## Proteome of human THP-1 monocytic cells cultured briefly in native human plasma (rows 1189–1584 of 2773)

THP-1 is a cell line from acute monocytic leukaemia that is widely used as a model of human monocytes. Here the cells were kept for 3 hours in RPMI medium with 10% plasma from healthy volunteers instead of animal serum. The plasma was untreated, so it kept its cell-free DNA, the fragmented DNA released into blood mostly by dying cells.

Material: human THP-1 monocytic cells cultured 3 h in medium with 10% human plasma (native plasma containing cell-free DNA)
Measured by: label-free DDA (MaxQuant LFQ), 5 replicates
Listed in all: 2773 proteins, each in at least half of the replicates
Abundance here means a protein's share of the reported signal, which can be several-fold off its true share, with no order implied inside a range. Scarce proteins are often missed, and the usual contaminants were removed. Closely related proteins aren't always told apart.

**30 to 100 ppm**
AARSD1 (Alanyl-tRNA editing protein Aarsd1)
AATF (Protein AATF)
ABCF2 (ATP-binding cassette sub-family F member 2)
ABHD10 (Palmitoyl-protein thioesterase ABHD10, mitochondrial)
ABHD14B (Putative protein-lysine deacylase ABHD14B)
ABHD16A (Phosphatidylserine lipase ABHD16A)
ACAA1 (3-ketoacyl-CoA thiolase, peroxisomal)
ACBD3 (Golgi resident protein GCP60)
ACSF2 (Medium-chain acyl-CoA ligase ACSF2, mitochondrial)
ACSL4 (Long-chain-fatty-acid--CoA ligase 4)
ACSS1 (Acetyl-coenzyme A synthetase 2-like, mitochondrial)
ADAM10 (Disintegrin and metalloproteinase domain-containing protein 10)
ADK (Adenosine kinase)
AFG3L2 (Mitochondrial inner membrane m-AAA protease component AFG3L2)
AGK (Acylglycerol kinase, mitochondrial)
AIMP2 (Aminoacyl tRNA synthase complex-interacting multifunctional protein 2)
AKR1B1 (Aldo-keto reductase family 1 member B1)
ALOX5AP (Arachidonate 5-lipoxygenase-activating protein)
ANAPC1 (Anaphase-promoting complex subunit 1)
ANO6 (Anoctamin-6)
ANPEP (Aminopeptidase N)
ANXA1 (Annexin A1)
ANXA7 (Annexin A7)
AP2A2 (AP-2 complex subunit alpha-2)
APBB1IP (Amyloid beta A4 precursor protein-binding family B member 1-interacting protein)
APOBR (Apolipoprotein B receptor)
ARF6 (ADP-ribosylation factor 6)
ARHGAP15 (Rho GTPase-activating protein 15)
ARPC1A (Actin-related protein 2/3 complex subunit 1A)
ARPC3 (Actin-related protein 2/3 complex subunit 3)
ATAD2 (ATPase family AAA domain-containing protein 2)
ATG7 (Ubiquitin-like modifier-activating enzyme ATG7)
ATP1B3 (Sodium/potassium-transporting ATPase subunit beta-3)
ATP2B4 (Plasma membrane calcium-transporting ATPase 4)
ATXN2L (Ataxin-2-like protein)
BCL2L13 (Bcl-2-like protein 13)
BDH1 (D-beta-hydroxybutyrate dehydrogenase, mitochondrial)
BMS1 (Ribosome biogenesis protein BMS1 homolog)
BPNT1 (3'(2'),5'-bisphosphate nucleotidase 1)
BTF3L4 (Transcription factor BTF3 homolog 4)
BZW1 (eIF5-mimic protein 2)
C3 (Complement C3)
CAPNS1 (Calpain small subunit 1)
CBL (E3 ubiquitin-protein ligase CBL)
CBR1 (Carbonyl reductase [NADPH] 1)
CBS (Cystathionine beta-synthase)
CDC123 (Translation initiation factor eIF2 assembly protein)
CDC20 (Cell division cycle protein 20 homolog)
CDC40 (Pre-mRNA-processing factor 17)
CEBPZ (CCAAT/enhancer-binding protein zeta)
CFDP1 (Craniofacial development protein 1)
CHAMP1 (Chromosome alignment-maintaining phosphoprotein 1)
CHD1L (Chromodomain-helicase-DNA-binding protein 1-like)
CKAP5 (Cytoskeleton-associated protein 5)
CLNS1A (Methylosome subunit pICln)
CLPTM1L (Lipid scramblase CLPTM1L)
CLUH (Clustered mitochondria protein homolog)
CMPK1 (UMP-CMP kinase)
CNBP (CCHC-type zinc finger nucleic acid binding protein)
CNN2 (Calponin-2)
CNOT3 (CCR4-NOT transcription complex subunit 3)
COASY (Bifunctional coenzyme A synthase)
COLGALT1 (Procollagen galactosyltransferase 1)
COPS2 (COP9 signalosome complex subunit 2)
COPS5 (COP9 signalosome complex subunit 5)
COPS6 (COP9 signalosome complex subunit 6)
COPZ1 (Coatomer subunit zeta-1)
CPSF7 (Cleavage and polyadenylation specificity factor subunit 7)
CREB1 (Cyclic AMP-responsive element-binding protein 1)
CRKL (Crk-like protein)
CRTAP (Cartilage-associated protein)
CSNK2B (Casein kinase II subunit beta)
CSRP1 (Cysteine and glycine-rich protein 1)
CSTF1 (Cleavage stimulation factor subunit 1)
CTBP1 (C-terminal-binding protein 1)
CTNNBL1 (Beta-catenin-like protein 1)
CTR9 (RNA polymerase-associated protein CTR9 homolog)
CTSS (Cathepsin S)
CTSZ (Cathepsin Z)
CUL1 (Cullin-1)
CUL3 (Cullin-3)
CUL4A (Cullin-4A)
CUTA (Protein CutA)
CZIB (CXXC motif containing zinc binding protein)
DBT (Lipoamide acyltransferase component of branched-chain alpha-keto acid dehydrogenase complex, mitochondrial)
DCPS (m7GpppX diphosphatase)
DDRGK1 (DDRGK domain-containing protein 1)
DGKZ (Diacylglycerol kinase zeta)
DHCR24 (Delta(24)-sterol reductase)
DHFR (Dihydrofolate reductase)
DHX16 (Pre-mRNA-splicing factor ATP-dependent RNA helicase DHX16)
DHX36 (ATP-dependent DNA/RNA helicase DHX36)
DHX38 (Pre-mRNA-splicing factor ATP-dependent RNA helicase PRP16)
DHX8 (ATP-dependent RNA helicase DHX8)
DNAJA3 (DnaJ homolog subfamily A member 3, mitochondrial)
DNAJB1 (DnaJ homolog subfamily B member 1)
DNAJC3 (DnaJ homolog subfamily C member 3)
DNAJC9 (DnaJ homolog subfamily C member 9)
DNPH1 (5-hydroxymethyl-dUMP N-hydrolase)
DNTTIP2 (Deoxynucleotidyltransferase terminal-interacting protein 2)
DOCK10 (Dedicator of cytokinesis protein 10)
DPF2 (Zinc finger protein ubi-d4)
DPM1 (Dolichol-phosphate mannosyltransferase subunit 1)
DPP7 (Dipeptidyl peptidase 2)
DYNC1LI1 (Cytoplasmic dynein 1 light intermediate chain 1)
ECI1 (Enoyl-CoA delta isomerase 1, mitochondrial)
EIF1/EIF1B (Eukaryotic translation initiation factor 1)
EIF1AX (Eukaryotic translation initiation factor 1A, X-chromosomal)
EIF2AK2 (Interferon-induced, double-stranded RNA-activated protein kinase)
EIF2B1 (Translation initiation factor eIF2B subunit alpha)
EIF2B4 (Translation initiation factor eIF2B subunit delta)
ELAC2 (Zinc phosphodiesterase ELAC protein 2)
ELANE (Neutrophil elastase)
ELOB (Elongin-B)
ELP1 (Elongator complex protein 1)
EML4 (Echinoderm microtubule-associated protein-like 4)
EPHX1 (Epoxide hydrolase 1)
ERMP1 (Endoplasmic reticulum metallopeptidase 1)
EXOSC10 (Exosome complex component 10)
EXOSC7 (Exosome complex component RRP42)
EXOSC9 (Exosome complex component RRP45)
FAF1 (FAS-associated factor 1)
FANCD2 (Fanconi anemia group D2 protein)
FKBP3 (Peptidyl-prolyl cis-trans isomerase FKBP3)
FKBP5 (Peptidyl-prolyl cis-trans isomerase FKBP5)
FLOT2 (Flotillin-2)
FRG1 (Protein FRG1)
FUBP1 (Far upstream element-binding protein 1)
FUBP3 (Far upstream element-binding protein 3)
G3BP2 (Ras GTPase-activating protein-binding protein 2)
GABPA (GA-binding protein alpha chain)
GALNT2 (Polypeptide N-acetylgalactosaminyltransferase 2)
GATM (Glycine amidinotransferase, mitochondrial)
GCDH (Glutaryl-CoA dehydrogenase, mitochondrial)
GEMIN5 (Gem-associated protein 5)
GET3 (ATPase GET3)
GGH (Gamma-glutamyl hydrolase)
GLOD4 (Glyoxalase domain-containing protein 4)
GMFB (Glia maturation factor beta)
GNA13 (Guanine nucleotide-binding protein subunit alpha-13)
GNAQ (Guanine nucleotide-binding protein G(q) subunit alpha)
GNB4 (Guanine nucleotide-binding protein subunit beta-4)
GOT1 (Aspartate aminotransferase, cytoplasmic)
GPAA1 (GPI-anchor transamidase component GPAA1)
GRHPR (Glyoxylate reductase/hydroxypyruvate reductase)
GRK2 (Beta-adrenergic receptor kinase 1)
GSS (Glutathione synthetase)
GSTO1 (Glutathione S-transferase omega-1)
GTF3C1 (General transcription factor 3C polypeptide 1)
GTF3C3 (General transcription factor 3C polypeptide 3)
GTPBP1 (GTP-binding protein 1)
GUSB (Beta-glucuronidase)
GYS1 (Glycogen [starch] synthase, muscle)
H1-0 (Histone H1.0)
H1-10 (Histone H1.10)
HMGA1 (High mobility group protein HMG-I/HMG-Y)
HSPA14 (Heat shock 70 kDa protein 14)
HTATSF1 (17S U2 SnRNP complex component HTATSF1)
IDE (Insulin-degrading enzyme)
IGF2BP1 (Insulin-like growth factor 2 mRNA-binding protein 1)
IK (Protein Red)
ILVBL (2-hydroxyacyl-CoA lyase 2)
IMPA1 (Inositol monophosphatase 1)
INO80E (INO80 complex subunit E)
INTS3 (Integrator complex subunit 3)
IPO11 (Importin-11)
IPO8 (Importin-8)
IVD (Isovaleryl-CoA dehydrogenase, mitochondrial)
KAT7 (Histone acetyltransferase KAT7)
KCNAB2 (Voltage-gated potassium channel subunit beta-2)
KCTD12 (BTB/POZ domain-containing protein KCTD12)
KIF2C (Kinesin-like protein KIF2C)
KTN1 (Kinectin)
LARP7 (La-related protein 7)
LARS2 (Leucine--tRNA ligase, mitochondrial)
LEMD2 (LEM domain-containing protein 2)
LEO1 (RNA polymerase-associated protein LEO1)
LGALS3BP (Galectin-3-binding protein)
LIG3 (DNA ligase 3)
LIMS1 (LIM and senescent cell antigen-like-containing domain protein 1)
LRPAP1 (Alpha-2-macroglobulin receptor-associated protein)
LRRFIP1 (Leucine-rich repeat flightless-interacting protein 1)
LSM5 (U6 snRNA-associated Sm-like protein LSm5)
LUC7L2 (Putative RNA-binding protein Luc7-like 2)
LY75 (Lymphocyte antigen 75)
LYAR (Cell growth-regulating nucleolar protein)
LYZ (Lysozyme C)
MACROH2A2 (Core histone macro-H2A.2)
MAGED2 (Melanoma-associated antigen D2)
MAN2B1 (Lysosomal alpha-mannosidase)
MAP4 (Microtubule-associated protein 4)
MAPK1 (Mitogen-activated protein kinase 1)
MAT2B (Methionine adenosyltransferase 2 subunit beta)
MESD (LRP chaperone MESD)
METAP1 (Methionine aminopeptidase 1)
MIF (Macrophage migration inhibitory factor)
MMS19 (MMS19 nucleotide excision repair protein homolog)
MOV10 (Helicase MOV-10)
MPHOSPH10 (U3 small nucleolar ribonucleoprotein protein MPP10)
MRE11 (Double-strand break repair protein MRE11)
MRPS5 (Small ribosomal subunit protein uS5m)
MTCH2 (Mitochondrial carrier homolog 2)
MTHFD1L (Monofunctional C1-tetrahydrofolate synthase, mitochondrial)
MTHFD2 (Bifunctional methylenetetrahydrofolate dehydrogenase/cyclohydrolase, mitochondrial)
MYDGF (Myeloid-derived growth factor)
NADK2 (NAD kinase 2, mitochondrial)
NAMPT (Nicotinamide phosphoribosyltransferase)
NCAPD3 (Condensin-2 complex subunit D3)
NCAPG2 (Condensin-2 complex subunit G2)
NCAPH (Condensin complex subunit 2)
NCKAP1L (Nck-associated protein 1-like)
NCOA5 (Nuclear receptor coactivator 5)
NDC1 (Nucleoporin NDC1)
NDUFA9 (NADH dehydrogenase [ubiquinone] 1 alpha subcomplex subunit 9, mitochondrial)
NFKB1 (Nuclear factor NF-kappa-B p105 subunit)
NFYA (Nuclear transcription factor Y subunit alpha)
NISCH (Nischarin)
NIT2 (Omega-amidase NIT2)
NLE1 (Notchless protein homolog 1)
NLN (Neurolysin, mitochondrial)
NMD3 (60S ribosomal export protein NMD3)
NOL9 (Polynucleotide 5'-hydroxyl-kinase NOL9)
NOP14 (Nucleolar protein 14)
NPLOC4 (Nuclear protein localization protein 4 homolog)
NRDC (Nardilysin)
NUCKS1 (Nuclear ubiquitous casein and cyclin-dependent kinase substrate 1)
NUDT21 (Cleavage and polyadenylation specificity factor subunit 5)
NUP107 (Nuclear pore complex protein Nup107)
NUP43 (Nucleoporin Nup43)
NXF1 (Nuclear RNA export factor 1)
OS9 (Protein OS-9)
OSBP (Oxysterol-binding protein 1)
OTUB1 (Ubiquitin thioesterase OTUB1)
PABPN1 (Polyadenylate-binding protein 2)
PCCB (Propionyl-CoA carboxylase beta chain, mitochondrial)
PCMT1 (Protein-L-isoaspartate(D-aspartate) O-methyltransferase)
PCYOX1 (Prenylcysteine oxidase 1)
PCYOX1L (Prenylcysteine oxidase 1-like)
PDE12 (2',5'-phosphodiesterase 12)
PDPR (Pyruvate dehydrogenase phosphatase regulatory subunit, mitochondrial)
PDXK (Pyridoxal kinase)
PHF10 (PHD finger protein 10)
PIGT (GPI-anchor transamidase component PIGT)
PIK3R4 (Phosphoinositide 3-kinase regulatory subunit 4)
PLOD3 (Multifunctional procollagen lysine hydroxylase and glycosyltransferase LH3)
PLRG1 (Pleiotropic regulator 1)
PMPCA (Mitochondrial-processing peptidase subunit alpha)
PMPCB (Mitochondrial-processing peptidase subunit beta)
POLDIP2 (Polymerase delta-interacting protein 2)
POLR1C (DNA-directed RNA polymerases I and III subunit RPAC1)
POLR2H (DNA-directed RNA polymerases I, II, and III subunit RPABC3)
POR (NADPH--cytochrome P450 reductase)
PPAT (Amidophosphoribosyltransferase)
PPIG (Peptidyl-prolyl cis-trans isomerase G)
PPP1R7 (Protein phosphatase 1 regulatory subunit 7)
PPP3CA (Protein phosphatase 3 catalytic subunit alpha)
PPP4C (Serine/threonine-protein phosphatase 4 catalytic subunit)
PPP4R3A (Serine/threonine-protein phosphatase 4 regulatory subunit 3A)
PQBP1 (Polyglutamine-binding protein 1)
PRKAA1 (5'-AMP-activated protein kinase catalytic subunit alpha-1)
PRKAR1A (cAMP-dependent protein kinase type I-alpha regulatory subunit)
PRKCA (Protein kinase C alpha type)
PRPF31 (U4/U6 small nuclear ribonucleoprotein Prp31)
PRRC2C (Protein PRRC2C)
PRTN3 (Myeloblastin)
PSMA1 (Proteasome subunit alpha type-1)
PSMB2 (Proteasome subunit beta type-2)
PSMB6 (Proteasome subunit beta type-6)
PSMB7 (Proteasome subunit beta type-7)
PSMB9 (Proteasome subunit beta type-9)
PSMD5 (26S proteasome non-ATPase regulatory subunit 5)
PSMD6 (26S proteasome non-ATPase regulatory subunit 6)
PSME3IP1 (PSME3-interacting protein)
PTDSS1 (Phosphatidylserine synthase 1)
PTPN1 (Tyrosine-protein phosphatase non-receptor type 1)
PTPRJ (Receptor-type tyrosine-protein phosphatase eta)
PYCR2 (Pyrroline-5-carboxylate reductase 2)
RAB8A (Ras-related protein Rab-8A)
RABL6 (Rab-like protein 6)
RAE1 (mRNA export factor RAE1)
RALB (Ras-related protein Ral-B)
RANBP3 (Ran-binding protein 3)
RAP2B (Ras-related protein Rap-2b)
RASGRP2 (RAS guanyl-releasing protein 2)
RB1 (Retinoblastoma-associated protein)
RBBP5 (Retinoblastoma-binding protein 5)
RBM14 (RNA-binding protein 14)
RBM15 (RNA-binding protein 15)
RBM26 (RNA-binding protein 26)
RBM28 (RNA-binding protein 28)
RBM3 (RNA-binding protein 3)
RBPJ (Recombining binding protein suppressor of hairless)
RCN1 (Reticulocalbin-1)
RFC4 (Replication factor C subunit 4)
RFC5 (Replication factor C subunit 5)
RNASET2 (Ribonuclease T2)
RNF20 (E3 ubiquitin-protein ligase BRE1A)
RPL26/RPL26L1 (Large ribosomal subunit protein uL24)
RPL37A (Large ribosomal subunit protein eL43)
RPL38 (Large ribosomal subunit protein eL38)
RPRD2 (Regulation of nuclear pre-mRNA domain-containing protein 2)
RPS6KA1 (Ribosomal protein S6 kinase alpha-1)
RRP1B (Ribosomal RNA processing protein 1 homolog B)
RRS1 (Ribosome biogenesis regulatory protein homolog)
RSU1 (Ras suppressor protein 1)
RTN3 (Reticulon-3)
SATB1 (DNA-binding protein SATB1)
SBDS (Ribosome maturation protein SBDS)
SCAMP2 (Secretory carrier-associated membrane protein 2)
SCARB2 (Lysosome membrane protein 2)
SCFD1 (Sec1 family domain-containing protein 1)
SEC24D (Protein transport protein Sec24D)
SEC61A1 (Protein transport protein Sec61 subunit alpha isoform 1)
SEH1L (Nucleoporin SEH1)
SEL1L (Protein sel-1 homolog 1)
SEPTIN9 (Septin-9)
SERPINB8 (Serpin B8)
SFXN1 (Sideroflexin-1)
SH3BGRL (Adapter SH3BGRL)
SKP1 (S-phase kinase-associated protein 1)
SLC25A13 (Electrogenic aspartate/glutamate antiporter SLC25A13, mitochondrial)
SLC25A24 (Mitochondrial adenyl nucleotide antiporter SLC25A24)
SLC38A2 (Sodium-coupled neutral amino acid symporter 2)
SLC7A1 (High affinity cationic amino acid transporter 1)
SMARCC2 (SWI/SNF complex subunit SMARCC2)
SNAP23 (Synaptosomal-associated protein 23)
SNRPE (Small nuclear ribonucleoprotein E)
SNX27 (Sorting nexin-27)
SNX6 (Sorting nexin-6)
SPAG9 (C-Jun-amino-terminal kinase-interacting protein 4)
SPCS2 (Signal peptidase complex subunit 2)
SREK1 (Splicing regulatory glutamine/lysine-rich protein 1)
SRPRB (Signal recognition particle receptor subunit beta)
SRSF6 (Serine/arginine-rich splicing factor 6)
SSBP1 (Single-stranded DNA-binding protein, mitochondrial)
STK10 (Serine/threonine-protein kinase 10)
STK26/STK25 (Serine/threonine-protein kinase 26)
STK4 (Serine/threonine-protein kinase 4)
SUCLA2 (Succinate--CoA ligase [ADP-forming] subunit beta, mitochondrial)
SUCLG1 (Succinate--CoA ligase [ADP/GDP-forming] subunit alpha, mitochondrial)
SUCLG2 (Succinate--CoA ligase [GDP-forming] subunit beta, mitochondrial)
SYPL1 (Synaptophysin-like protein 1)
TBCB (Tubulin-folding cofactor B)
TBCD (Tubulin-specific chaperone D)
TBCE (Tubulin-specific chaperone E)
TECR (Very-long-chain enoyl-CoA reductase)
TFCP2 (Alpha-globin transcription factor CP2)
TIPRL (TIP41-like protein)
TK1 (Thymidine kinase, cytosolic)
TMED5 (Transmembrane emp24 domain-containing protein 5)
TMED7 (Transmembrane emp24 domain-containing protein 7)
TMEM109 (Voltage-gated monoatomic cation channel TMEM109)
TMEM165 (Putative divalent cation/proton antiporter TMEM165)
TNPO3 (Transportin-3)
TOMM22 (Mitochondrial import receptor subunit TOM22 homolog)
TOR1AIP1 (Torsin-1A-interacting protein 1)
TRIP12 (E3 ubiquitin-protein ligase TRIP12)
TRIP13 (Pachytene checkpoint protein 2 homolog)
TRMT10C (tRNA methyltransferase 10 homolog C)
TRRAP (Transformation/transcription domain-associated protein)
TSNAX (Translin-associated protein X)
TYMS (Thymidylate synthase)
UBA3 (NEDD8-activating enzyme E1 catalytic subunit)
UBE2M (NEDD8-conjugating enzyme Ubc12)
UBE2N (Ubiquitin-conjugating enzyme E2 N)
UBE3A (Ubiquitin-protein ligase E3A)
UBXN4 (UBX domain-containing protein 4)
UCHL5 (Ubiquitin carboxyl-terminal hydrolase isozyme L5)
UHRF2 (E3 ubiquitin-protein ligase UHRF2)
UQCRFS1 (Cytochrome b-c1 complex subunit Rieske, mitochondrial)
UROD (Uroporphyrinogen decarboxylase)
USO1 (General vesicular transport factor p115)
USP15 (Ubiquitin carboxyl-terminal hydrolase 15)
USP24 (Ubiquitin carboxyl-terminal hydrolase 24)
UTP18 (U3 small nucleolar RNA-associated protein 18 homolog)
UTP4 (U3 small nucleolar RNA-associated protein 4 homolog)
VASP (Vasodilator-stimulated phosphoprotein)
VPS26A (Vacuolar protein sorting-associated protein 26A)
WAPL (Wings apart-like protein homolog)
WARS2 (Tryptophan--tRNA ligase, mitochondrial)
WASHC3 (WASH complex subunit 3)
WDFY1 (WD repeat and FYVE domain-containing protein 1)
WDR26 (WD repeat-containing protein 26)
WDR43 (WD repeat-containing protein 43)
WDR5 (WD repeat-containing protein 5)
WDR82 (WD repeat-containing protein 82)
XAB2 (Pre-mRNA-splicing factor SYF1)
XPO7 (Exportin-7)
XRCC1 (DNA repair protein XRCC1)
YKT6 (Synaptobrevin homolog YKT6)
YLPM1 (YLP motif-containing protein 1)
YWHAQ (14-3-3 protein theta)
ZC3H11A (Zinc finger CCCH domain-containing protein 11A)
ZEB2 (Zinc finger E-box-binding homeobox 2)
ZMYND8 (MYND-type zinc finger-containing chromatin reader ZMYND8)
ZNF207 (BUB3-interacting and GLEBS motif-containing protein ZNF207)